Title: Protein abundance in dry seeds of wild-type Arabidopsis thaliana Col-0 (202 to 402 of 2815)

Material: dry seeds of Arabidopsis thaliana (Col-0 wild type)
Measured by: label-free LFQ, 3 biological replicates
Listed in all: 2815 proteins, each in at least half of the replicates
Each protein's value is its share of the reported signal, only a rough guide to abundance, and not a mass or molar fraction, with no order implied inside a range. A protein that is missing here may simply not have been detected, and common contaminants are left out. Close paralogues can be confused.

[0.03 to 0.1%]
AAC2 – ADP,ATP carrier protein 2, mitochondrial
ACP1 – Acyl carrier protein 1, chloroplastic
ACP3/ACP2 – Acyl carrier protein 3, chloroplastic
ADH2 – Alcohol dehydrogenase class-3
AER – NADPH-dependent oxidoreductase 2-alkenal reductase
AGAL3 – Alpha-galactosidase 3
AIG2LA – AIG2-like protein A
ALDH7B4 – Aldehyde dehydrogenase family 7 member B4
ARP1 – Large ribosomal subunit protein uL3z
ASP2 – Aspartate aminotransferase, cytoplasmic isozyme 1
At1g07645 – desiccation-induced 1VOC superfamily protein
At1g07985 – Expressed protein
At1g24360 – 3-oxoacyl-[acyl-carrier-protein] reductase, chloroplastic
At1g27990 – AT1G27990 protein
At1g30230 – Elongation factor 1-delta 1
At1g53240 – Malate dehydrogenase 1, mitochondrial
At1g62640 – Beta-ketoacyl-[acyl-carrier-protein] synthase III, chloroplastic
At1g66430 – Probable fructokinase-6, chloroplastic
At1g72100 – Late embryogenesis abundant domain-containing protein / LEA domain-containing protein
At2g21160 – Translocon-associated protein subunit alpha
At2g27730 – Uncharacterized protein At2g27730, mitochondrial
AT2G42250.1 – cytochrome P450, family 712, subfamily A, polypeptide 1
At3g07680 – Transmembrane emp24 domain-containing protein p24beta2
At3g10020 – Plant/protein
At3g58450 – (thale cress) hypothetical protein
At3g62730 – Desiccation-like protein
At4g30880 – Bifunctional inhibitor/plant lipid transfer protein/seed storage helical domain-containing protein
At4g31480 – Coatomer subunit beta-1
At4g36195 – Prolyl carboxypeptidase like protein
At5g07030 – Peptidase A1 domain-containing protein
At5g08690/At5g08670/At5g08680 – ATP synthase subunit beta-2, mitochondrial
AT5G13420.1 – transaldolase 2
At5g22880 – Histone H2B.10
At5g60460 – Protein transport protein Sec61 subunit beta
atpB – ATP synthase subunit beta, chloroplastic
BAS1 – 2-Cys peroxiredoxin BAS1, chloroplastic
bVPE – Vacuolar-processing enzyme beta-isozyme
CBR1 – NADH--cytochrome b5 reductase 1
CDC48A – Cell division control protein 48 homolog A
CID11 – Polyadenylate-binding protein-interacting protein 11
CLPC1 – Chaperone protein ClpC1, chloroplastic
CP12-1 – Calvin cycle protein CP12-1, chloroplastic
CP31A – 31 kDa ribonucleoprotein, chloroplastic
CRT1 – Calreticulin-1
CYP20-3 – Peptidyl-prolyl cis-trans isomerase CYP20-3, chloroplastic
CYS4 – Cysteine proteinase inhibitor 4
DHAR1 – Glutathione S-transferase DHAR1, mitochondrial
EM1 – Em-like protein GEA1
ENO1 – Enolase 1, chloroplastic
FBA3 – Fructose-bisphosphate aldolase 3, chloroplastic
FDH1 – Formate dehydrogenase, chloroplastic/mitochondrial
FLA1 – Fasciclin-like arabinogalactan protein 1
FSD1 – Superoxide dismutase [Fe] 1, chloroplastic
GDI1 – Guanosine nucleotide diphosphate dissociation inhibitor 1
GPX6 – Probable phospholipid hydroperoxide glutathione peroxidase 6, mitochondrial
GRF10 – 14-3-3-like protein GF14 epsilon
GRF2 – 14-3-3-like protein GF14 omega
GRF5 – 14-3-3-like protein GF14 upsilon
GSTF2 – Glutathione S-transferase F2
HMGB3/HMGB2 – High mobility group B protein 3
HPR2 – Glyoxylate/hydroxypyruvate reductase A HPR2
HSP70-6 – Heat shock 70 kDa protein 6, chloroplastic
HSP90-1 – Heat shock protein 90-1
LACS4 – Long chain acyl-CoA synthetase 4
LHCB1.3 – Chlorophyll a-b binding protein 1, chloroplastic
M10 – Late embryogenesis abundant protein M10
MLS – Malate synthase
MP3 – Probable steroid-binding protein 3
NSP5 – Thiohydroximate-O-sulfate sulfur/sulfate-lyase (nitrile-forming) NSP5
OBAP2C – Oil body-associated protein 2C
PAF1/PAF2 – Proteasome subunit alpha type-1-A
PDIL1-2 – Protein disulfide isomerase-like 1-2
PER12 – Peroxidase 12
PGDH1 – D-3-phosphoglycerate dehydrogenase 1, chloroplastic
PGIC – Glucose-6-phosphate isomerase, cytosolic
PSBS – Photosystem II 22 kDa protein, chloroplastic
PYD1 – Dihydropyrimidine dehydrogenase (NADP(+)), chloroplastic
RACK1A – Small ribosomal subunit protein RACK1z
RGP1 – UDP-arabinopyranose mutase 1
RICE1 – Protein RISC-INTERACTING CLEARING 3'-5' EXORIBONUCLEASE 1
RIDA – Reactive Intermediate Deaminase A, chloroplastic
RPL10A – Large ribosomal subunit protein uL16z
RPL18C – Large ribosomal subunit protein eL18x
RPL21A – Large ribosomal subunit protein eL21z/eL21y
RPL22B – Large ribosomal subunit protein eL22z
RPL32A – Large ribosomal subunit protein eL32z
RPL37AC – Large ribosomal subunit protein eL43y
RPL4D – Large ribosomal subunit protein uL4y
RPL6A – Large ribosomal subunit protein eL6z
RPL6B/RPL6C – Large ribosomal subunit protein eL6y
RPL7AA – Large ribosomal subunit protein eL8z
RPL7AB – Large ribosomal subunit protein eL8y
RPL7C – Large ribosomal subunit protein uL30x
RPL8A – Large ribosomal subunit protein uL2z
RPP2B – Large ribosomal subunit protein P2y
RPP3B – Large ribosomal subunit protein P3y
RPS11A – Small ribosomal subunit protein uS17z
RPS14A – Small ribosomal subunit protein uS11z
RPS15AA – Small ribosomal subunit protein uS8z/uS8w
RPS19B/RPS19A – Small ribosomal subunit protein eS19y
RPS27A/RPS27B – Small ribosomal subunit protein eS27z
RPS3A – Small ribosomal subunit protein uS3z
RPS6B – Small ribosomal subunit protein eS6y
RPS8A – Small ribosomal subunit protein eS8z
RPSaA – Small ribosomal subunit protein uS2z
RPT2A/RPT2B – 26S proteasome regulatory subunit 4 homolog A
SCPL19 – Serine carboxypeptidase-like 19
TCTP1 – Translationally-controlled tumor protein 1
TIF4A-2 – Eukaryotic initiation factor 4A-2
TKL-1 – Transketolase-1, chloroplastic
TPP2 – Tripeptidyl-peptidase 2
VDAC3 – Mitochondrial outer membrane protein porin 3
XERO1 – Dehydrin Xero 1

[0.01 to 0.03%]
ACCT2 – Acetyl-CoA acetyltransferase 2
ADF3 – Actin-depolymerizing factor 3
ADK2 – Adenosine kinase 2
AGD2 – Probable aldo-keto reductase 2
AIR12 – Auxin-induced in root cultures protein 12
ALAAT1 – Alanine aminotransferase 1, mitochondrial
At2g18540 – Vicilin-like seed storage protein At2g18540
At2g19320 – At2g19320
At2g33590 – CCR(Cinnamoyl coA:NADP oxidoreductase)-like 1
At2g34250 – AT2G34250 protein
AT2G37970.1 – haem-binding protein 2
AT2G45510.1 – cytochrome P450, family 704, subfamily A, polypeptide 2
At3g11930 – UspA domain-containing protein
At3g47520 – Malate dehydrogenase, chloroplastic
AT3G52230.1
At3g54400 – Peptidase A1 domain-containing protein
At4g02360 – T14P8.17
At4g25580 – CAP160 protein
At4g29120 – Probable 3-hydroxyisobutyrate dehydrogenase-like 1, mitochondrial
AT5G19780.1 – tubulin alpha-5
At5g22810 – GDSL esterase/lipase At5g22810
At5g61510 – Probable quinone oxidoreductase
AT5G62700.1 – tubulin beta chain 3
At5g66090 – Cell wall integrity/stress response component
ATX1 – Copper transport protein ATX1
BPA1 – Binding partner of ACD11 1
CCT3 – T-complex protein 1 subunit gamma
CEQORH – Chloroplast envelope quinone oxidoreductase homolog
CLPB1 – Chaperone protein ClpB1
CPN20 – 20 kDa chaperonin, chloroplastic
CPN60 – Chaperonin CPN60, mitochondrial
CYCLASE1 – Cyclase-like protein 1
CYP20-1 – Peptidyl-prolyl cis-trans isomerase CYP20-1
DJ1B – Protein DJ-1 homolog B
DOG1 – Protein DELAY OF GERMINATION 1
ELF5A-2 – Eukaryotic translation initiation factor 5A-2
FBA2 – Fructose-bisphosphate aldolase 2, chloroplastic
FLA8 – Fasciclin-like arabinogalactan protein 8
GDCST – Aminomethyltransferase, mitochondrial
GGAT2 – Glutamate--glyoxylate aminotransferase 2
GLN1-3 – Glutamine synthetase cytosolic isozyme 1-3
GRF1 – 14-3-3-like protein GF14 chi
GRF4 – 14-3-3-like protein GF14 phi
GRF6 – 14-3-3-like protein G-BOX factor 14 lambda
HSP70-10 – Heat shock 70 kDa protein 10, mitochondrial
HSP70-8 – Heat shock 70 kDa protein 8
KCR1 – Very-long-chain 3-oxoacyl-CoA reductase 1
LPD2 – Dihydrolipoyl dehydrogenase 2, mitochondrial
MFP2 – Peroxisomal fatty acid beta-oxidation multifunctional protein MFP2
MPPbeta – Probable mitochondrial-processing peptidase subunit beta, mitochondrial
MSD1 – Superoxide dismutase [Mn] 1, mitochondrial
MSRA3 – Peptide methionine sulfoxide reductase A3
NIT2 – Nitrilase 2
OASA1 – Cysteine synthase 1
PAD1 – Proteasome subunit alpha type-7-A
PAE2/PAE1 – Proteasome subunit alpha type-5-B
PBB1/PBB2 – Proteasome subunit beta type-7-A
PBF1 – Proteasome subunit beta type-1
PDCB4 – PLASMODESMATA CALLOSE-BINDING PROTEIN 4
PLAT1 – PLAT domain-containing protein 1
PPC1 – Phosphoenolpyruvate carboxylase 1
PPD1 – PsbP domain-containing protein 1, chloroplastic
PPI1 – Proton pump-interactor 1
PRXIIF – Peroxiredoxin-2F, mitochondrial
PSBO1 – Oxygen-evolving enhancer protein 1-1, chloroplastic
QCR6-1 – Cytochrome b-c1 complex subunit 6-1, mitochondrial
RABC1 – Ras-related protein RABC1
RD19D – Probable cysteine protease RD19D
RPL13AB – Large ribosomal subunit protein uL13y
RPL24B/RPL24A – Large ribosomal subunit protein eL24y
RPL28A – Large ribosomal subunit protein eL28z
RPL35A – Large ribosomal subunit protein uL29z
RPS12A – Small ribosomal subunit protein eS12z
RPS20B – Small ribosomal subunit protein uS10y
RPS23B – Small ribosomal subunit protein uS12y
RPS3AA – Small ribosomal subunit protein eS1z
RTNLB13 – Reticulon-like protein B13
SBTI1.1 – Subtilisin-like protease SBT1.1
SCP2 – Sterol carrier protein 2
SDH1-1 – Succinate dehydrogenase [ubiquinone] flavoprotein subunit 1, mitochondrial
TGG1 – Myrosinase 1
TIM – Triosephosphate isomerase, chloroplastic
TL29 – Thylakoid lumenal 29 kDa protein, chloroplastic
TSPO – Translocator protein homolog
VDAC1 – Mitochondrial outer membrane protein porin 1
VHA-A – V-type proton ATPase catalytic subunit A
VSR1 – Vacuolar-sorting receptor 1
XERO2 – Dehydrin Xero 2